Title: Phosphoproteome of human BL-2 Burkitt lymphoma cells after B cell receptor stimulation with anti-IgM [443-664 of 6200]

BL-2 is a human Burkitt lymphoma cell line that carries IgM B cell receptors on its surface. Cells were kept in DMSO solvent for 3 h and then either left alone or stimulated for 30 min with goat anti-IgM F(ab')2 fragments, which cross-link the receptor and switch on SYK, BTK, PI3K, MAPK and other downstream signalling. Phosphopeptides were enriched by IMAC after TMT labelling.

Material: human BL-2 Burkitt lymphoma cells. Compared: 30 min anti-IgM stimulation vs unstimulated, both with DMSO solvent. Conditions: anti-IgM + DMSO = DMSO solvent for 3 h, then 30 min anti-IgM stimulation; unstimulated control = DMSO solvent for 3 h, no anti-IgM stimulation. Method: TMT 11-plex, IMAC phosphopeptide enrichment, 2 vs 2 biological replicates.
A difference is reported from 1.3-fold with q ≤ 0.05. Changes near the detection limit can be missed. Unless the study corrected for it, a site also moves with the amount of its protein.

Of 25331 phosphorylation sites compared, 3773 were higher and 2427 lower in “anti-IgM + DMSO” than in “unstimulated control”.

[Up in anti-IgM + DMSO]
KAT6A S974 [Q92794]: 3.6x, 2/2 agree
TAOK1 S9 [Q7L7X3]: 3.6x, 2/2 agree
CD2AP S363 [Q9Y5K6]: 3.6x, 2/2 agree
DNMT1 S141 [P26358]: 3.6x, 2/2 agree
MED26 T426 [O95402]: 3.6x, 2/2 agree
PML S493 [P29590]: 3.5x, 2/2 agree
ZC3H3 S383 [Q8IXZ2]: 3.5x, 2/2 agree
CD2AP S232 [Q9Y5K6]: 3.5x, 2/2 agree
PRKAA1 S65 [Q13131]: 3.5x, 2/2 agree
DDRGK1 S150 [Q96HY6]: 3.5x, 2/2 agree
OAS1 S50 [P00973]: 3.5x, 2/2 agree
CLN6 S33 [Q9NWW5]: 3.5x, 2/2 agree
FANCE S204 [Q9HB96]: 3.5x, 2/2 agree
ATAD2 S41 [Q6PL18]: 3.5x, 2/2 agree
NCBP1 S22 [Q09161]: 3.5x, 2/2 agree
SIPA1 S912 [Q96FS4]: 3.5x, 2/2 agree
PLEKHF2 S226 [Q9H8W4]: 3.5x, 2/2 agree
PANK4 S63 [Q9NVE7]: 3.5x, 2/2 agree
EDC3 Y225 [Q96F86]: 3.5x, 2/2 agree
PALLD S893 [Q8WX93]: 3.5x, 2/2 agree
STIM2 S700 [Q9P246]: 3.5x, 2/2 agree
BRIP1 S197 [Q9BX63]: 3.5x, 2/2 agree
YTHDC2 S1198 [Q9H6S0]: 3.5x, 2/2 agree
FBXO38 S623 [Q6PIJ6]: 3.5x, 2/2 agree
EPS15 S790 [P42566]: 3.5x, 2/2 agree
MAP4 S863 [P27816]: 3.5x, 2/2 agree
LRRK1 S1064 [Q38SD2]: 3.5x, 2/2 agree
DEPTOR S263 [Q8TB45]: 3.5x, 2/2 agree
PIK3C2A S259 [O00443]: 3.5x, 2/2 agree
CRK Y251 [P46108]: 3.5x, 2/2 agree
C2CD5 T804 [Q86YS7]: 3.5x, 2/2 agree
MAP4K5 T333 [Q9Y4K4]: 3.4x, 2/2 agree
ITSN1 S978 [Q15811]: 3.4x, 2/2 agree
NUMA1 S271 [Q14980]: 3.4x, 2/2 agree
CDK12 S102 and/or S105 [Q9NYV4]: 3.4x, 2/2 agree
ATF7 T51 [P17544]: 3.4x, 2/2 agree
FOS S258 [P01100]: 3.4x, 2/2 agree
KCNQ5 S911 [Q9NR82]: 3.4x, 2/2 agree
DAPP1 S101 [Q9UN19]: 3.4x, 2/2 agree
ACTB T66 [P60709]: 3.4x, 2/2 agree
OXR1 S204 [Q8N573]: 3.4x, 2/2 agree
MED13L S2083 [Q71F56]: 3.4x, 2/2 agree
VAV3 S786 [Q9UKW4]: 3.4x, 2/2 agree
CD2AP T560 [Q9Y5K6]: 3.4x, 2/2 agree
UBAP1 S146 [Q9NZ09]: 3.4x, 2/2 agree
ARID4A Y507 [P29374]: 3.4x, 2/2 agree
CLCN7 S9 [P51798]: 3.4x, 2/2 agree
ETV3 S139 [P41162]: 3.4x, 2/2 agree
SH2D3C Y183 [Q8N5H7]: 3.4x, 2/2 agree
PCM1 S1335 [Q15154]: 3.4x, 2/2 agree
CASC3 S47 [O15234]: 3.4x, 2/2 agree
YTHDC2 S1202 [Q9H6S0]: 3.4x, 2/2 agree
KDM3A S264 [Q9Y4C1]: 3.4x, 2/2 agree
ATRX S84 [P46100]: 3.4x, 2/2 agree
MPHOSPH9 S951 [Q99550]: 3.4x, 2/2 agree
COIL S487 [P38432]: 3.3x, 2/2 agree
PPP1R3E S33 [Q9H7J1]: 3.3x, 2/2 agree
RAB30 S73 [Q15771]: 3.3x, 2/2 agree
INPPL1 Y886 [O15357]: 3.3x, 2/2 agree
DOCK8 T886 [Q8NF50]: 3.3x, 2/2 agree
TRIM38 S70 [O00635]: 3.3x, 2/2 agree
PHF14 S835 [O94880]: 3.3x, 2/2 agree
ZNF148 T410 [Q9UQR1]: 3.3x, 2/2 agree
CBL S589 [P22681]: 3.3x, 2/2 agree
KDM3B S289 [Q7LBC6]: 3.3x, 2/2 agree
PAWR S108 [Q96IZ0]: 3.3x, 2/2 agree
LMNB2 S246 [Q03252]: 3.3x, 2/2 agree
NEDD1 S411 [Q8NHV4]: 3.3x, 2/2 agree
HBS1L Y58 [Q9Y450]: 3.3x, 2/2 agree
MTM1 S13 [Q13496]: 3.3x, 2/2 agree
GTF2I T68 [P78347]: 3.3x, 2/2 agree
EIF4B Y316 [P23588]: 3.3x, 2/2 agree
UTP14A S437 [Q9BVJ6]: 3.2x, 2/2 agree
VPS13B T3051 [Q7Z7G8]: 3.2x, 2/2 agree
RACGAP1 S203 [Q9H0H5]: 3.2x, 2/2 agree
RAB3GAP1 S537 [Q15042]: 3.2x, 2/2 agree
IRX5 Y140 [P78411]: 3.2x, 2/2 agree
RPS2 S85 [P15880]: 3.2x, 2/2 agree
NUP214 T1375 [P35658]: 3.2x, 2/2 agree
LARP1 Y633 [Q6PKG0]: 3.2x, 2/2 agree
STAT5B Y699 [P51692]: 3.2x, 2/2 agree
WBP11 S604 [Q9Y2W2]: 3.2x, 2/2 agree
MRTFA S6 [Q969V6]: 3.2x, 2/2 agree
TNRC6B S803 [Q9UPQ9]: 3.2x, 2/2 agree
HBS1L S168 [Q9Y450]: 3.2x, 2/2 agree
SYK Y323 [P43405]: 3.2x, 2/2 agree
MBP S26 [P02686]: 3.2x, 2/2 agree
RAB11FIP1 S389 [Q6WKZ4]: 3.2x, 2/2 agree
HPS5 S712 [Q9UPZ3]: 3.2x, 2/2 agree
SYK Y389 [P43405]: 3.2x, 2/2 agree
INPPL1 Y671 [O15357]: 3.2x, 2/2 agree
SPAG7 S202 [O75391]: 3.2x, 2/2 agree
TEC S152 [P42680]: 3.2x, 2/2 agree
RBBP6 S1626 [Q7Z6E9]: 3.2x, 2/2 agree
RAB7A S72 [P51149]: 3.2x, 2/2 agree
CIZ1 S198 [Q9ULV3]: 3.2x, 2/2 agree
KIF21A S841 [Q7Z4S6]: 3.2x, 2/2 agree
NFATC3 S344 [Q12968]: 3.2x, 2/2 agree
RELB Y60 [Q01201]: 3.2x, 2/2 agree
ARHGEF6 Y644 [Q15052]: 3.2x, 2/2 agree
DENND4A S1281 [Q7Z401]: 3.2x, 2/2 agree
SLC7A11 S26 [Q9UPY5]: 3.1x, 2/2 agree
TP53BP2 T389 [Q13625]: 3.1x, 2/2 agree
KDM3B S798 [Q7LBC6]: 3.1x, 2/2 agree
FAM107B Y6 [Q9H098]: 3.1x, 2/2 agree
DDX3X Y104 [O00571]: 3.1x, 2/2 agree
VPS45 S441 [Q9NRW7]: 3.1x, 2/2 agree
BLTP1 S2737 [Q2LD37]: 3.1x, 2/2 agree
GCSAM S60 [Q8N6F7]: 3.1x, 2/2 agree
HCLS1 Y83 [P14317]: 3.1x, 2/2 agree
HYCC2 S508 [Q8IXS8]: 3.1x, 2/2 agree

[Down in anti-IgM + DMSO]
POM121 S314 [Q96HA1]: 3x, 2/2 agree
PPP1R10 T269 [Q96QC0]: 3x, 2/2 agree
BAZ1B S330 [Q9UIG0]: 2.9x, 2/2 agree
GTF2I T558 [P78347]: 2.9x, 2/2 agree
YY1 T378 [P25490]: 2.9x, 2/2 agree
MKI67 T2231 [P46013]: 2.9x, 2/2 agree
TMPO S424 [P42166]: 2.9x, 2/2 agree
FGL2 T358 [Q14314]: 2.9x, 2/2 agree
PUM1 S19 [Q14671]: 2.9x, 2/2 agree
MCM9 S952 [Q9NXL9]: 2.9x, 2/2 agree
MKI67 T1017 [P46013]: 2.9x, 2/2 agree
LRCH3 S419 [Q96II8]: 2.9x, 2/2 agree
TOPBP1 S864 [Q92547]: 2.9x, 2/2 agree
ZNF319 S338 [Q9P2F9]: 2.9x, 2/2 agree
RHBDF2 S129 [Q6PJF5]: 2.9x, 2/2 agree
PBK T9 [Q96KB5]: 2.9x, 2/2 agree
MIA2 S1255 [Q96PC5]: 2.9x, 2/2 agree
MKI67 T1557 [P46013]: 2.9x, 2/2 agree
ATXN2 S744 [Q99700]: 2.9x, 2/2 agree
NCOR1 T1522 [O75376]: 2.9x, 2/2 agree
FTSJ3 S676 [Q8IY81]: 2.9x, 2/2 agree
NUP153 S314 [P49790]: 2.9x, 2/2 agree
ARHGAP11A S787 [Q6P4F7]: 2.9x, 2/2 agree
EZH2 T339 [Q15910]: 2.9x, 2/2 agree
MTCL1 S1661 [Q9Y4B5]: 2.9x, 2/2 agree
CTDSPL2 S51 [Q05D32]: 2.9x, 2/2 agree
RAI1 S1013 [Q7Z5J4]: 2.8x, 2/2 agree
HIVEP1 S2033 [P15822]: 2.8x, 2/2 agree
WIPF1 S409 [O43516]: 2.8x, 2/2 agree
MELK T478 [Q14680]: 2.8x, 2/2 agree
CDCA5 T6 [Q96FF9]: 2.8x, 2/2 agree
SLTM S890 [Q9NWH9]: 2.8x, 2/2 agree
RBM7 S137 [Q9Y580]: 2.8x, 2/2 agree
SVIL S707 [O95425]: 2.8x, 2/2 agree
CEP170 T760 [Q5SW79]: 2.8x, 2/2 agree
ZC3HAV1 S386 and/or T393 [Q7Z2W4]: 2.8x, 2/2 agree
PHF2 S640 [O75151]: 2.8x, 2/2 agree
ZNF746 T533 [Q6NUN9]: 2.8x, 2/2 agree
ARID4B S912 [Q4LE39]: 2.8x, 2/2 agree
KIF15 S1169 [Q9NS87]: 2.8x, 2/2 agree
MAPRE2 S209 [Q15555]: 2.8x, 2/2 agree
EBAG9 T99 [O00559]: 2.8x, 2/2 agree
CENPF T154 [P49454]: 2.8x, 2/2 agree
PLCL2 S71 [Q9UPR0]: 2.8x, 2/2 agree
RIF1 S1579 [Q5UIP0]: 2.8x, 2/2 agree
DCP2 S347 [Q8IU60]: 2.8x, 2/2 agree
RSL1D1 S396 [O76021]: 2.8x, 2/2 agree
SRRM2 S2365 [Q9UQ35]: 2.8x, 2/2 agree
NFX1 S90 [Q12986]: 2.8x, 2/2 agree
SLTM T74 [Q9NWH9]: 2.8x, 2/2 agree
MELK T446 [Q14680]: 2.8x, 2/2 agree
MKI67 T1747 [P46013]: 2.8x, 2/2 agree
STK33 T488 [Q9BYT3]: 2.8x, 2/2 agree
NCAPH S96 [Q15003]: 2.8x, 2/2 agree
MKI67 S1750 [P46013]: 2.7x, 2/2 agree
NUSAP1 S352 [Q9BXS6]: 2.7x, 2/2 agree
ZBTB33 T545 [Q86T24]: 2.7x, 2/2 agree
MKI67 T1298 [P46013]: 2.7x, 2/2 agree
ADD1 S586 [P35611]: 2.7x, 2/2 agree
RRBP1 T225 [Q9P2E9]: 2.7x, 2/2 agree
NUSAP1 T338 [Q9BXS6]: 2.7x, 2/2 agree
MAP7D1 S517 [Q3KQU3]: 2.7x, 2/2 agree
R3HDM1 S261 [Q15032]: 2.7x, 2/2 agree
CDCA2 S98 [Q69YH5]: 2.7x, 2/2 agree
CHAF1B T419 [Q13112]: 2.7x, 2/2 agree
RSL1D1 S421 [O76021]: 2.7x, 2/2 agree
KDM4A S502 [O75164]: 2.7x, 2/2 agree
NCAPH S432 [Q15003]: 2.7x, 2/2 agree
SARNP S115 [P82979]: 2.7x, 2/2 agree
GIGYF2 S189 [Q6Y7W6]: 2.7x, 2/2 agree
DCP1B T362 [Q8IZD4]: 2.7x, 2/2 agree
MAP3K19 T938 and/or Y939 [Q56UN5]: 2.7x, 2/2 agree
MBD3 S37 [O95983]: 2.7x, 2/2 agree
NCOR2 S2453 [Q9Y618]: 2.7x, 2/2 agree
BAZ1B S345 [Q9UIG0]: 2.7x, 2/2 agree
ZNF143 T352 [P52747]: 2.7x, 2/2 agree
WASHC2A T437 [Q641Q2]: 2.7x, 2/2 agree
RRP1 T412 [P56182]: 2.7x, 2/2 agree
CDK14 S120 [O94921]: 2.7x, 2/2 agree
BAZ1B S349 [Q9UIG0]: 2.7x, 2/2 agree
STK10 S450 [O94804]: 2.7x, 2/2 agree
ZFC3H1 S953 [O60293]: 2.7x, 2/2 agree
NCOR1 T1148 [O75376]: 2.7x, 2/2 agree
DBNL T291 [Q9UJU6]: 2.7x, 2/2 agree
TPX2 S121 [Q9ULW0]: 2.7x, 2/2 agree
MCM10 S548 [Q7L590]: 2.6x, 2/2 agree
SRFBP1 T221 [Q8NEF9]: 2.6x, 2/2 agree
NEPRO T351 [Q6NW34]: 2.6x, 2/2 agree
IFI16 S445 [Q16666]: 2.6x, 2/2 agree
KIF15 T661 [Q9NS87]: 2.6x, 2/2 agree
ZNF174 S287 [Q15697]: 2.6x, 2/2 agree
SCAF1 T849 [Q9H7N4]: 2.6x, 2/2 agree
TMEM209 S248 [Q96SK2]: 2.6x, 2/2 agree
HIVEP1 S1051 [P15822]: 2.6x, 2/2 agree
UBR5 S327 [O95071]: 2.6x, 2/2 agree
HECTD1 S1567 [Q9ULT8]: 2.6x, 2/2 agree
ARAF S269 [P10398]: 2.6x, 2/2 agree
CDCA5 T159 [Q96FF9]: 2.6x, 2/2 agree
RNF169 T554 [Q8NCN4]: 2.6x, 2/2 agree
ANLN S642 [Q9NQW6]: 2.6x, 2/2 agree
MPG S78 [P29372]: 2.6x, 2/2 agree
LRRFIP1 S564 [Q32MZ4]: 2.6x, 2/2 agree
LEMD3 S27 [Q9Y2U8]: 2.6x, 2/2 agree
HIVEP1 S2599 [P15822]: 2.6x, 2/2 agree
NUSAP1 T349 [Q9BXS6]: 2.6x, 2/2 agree
POM121C S95 [A8CG34]: 2.6x, 2/2 agree
PRR11 S307 [Q96HE9]: 2.6x, 2/2 agree
HNRNPM S618 [P52272]: 2.6x, 2/2 agree
CIZ1 T876 [Q9ULV3]: 2.6x, 2/2 agree
RNMT T77 [O43148]: 2.6x, 2/2 agree
ZFC3H1 S948 [O60293]: 2.6x, 2/2 agree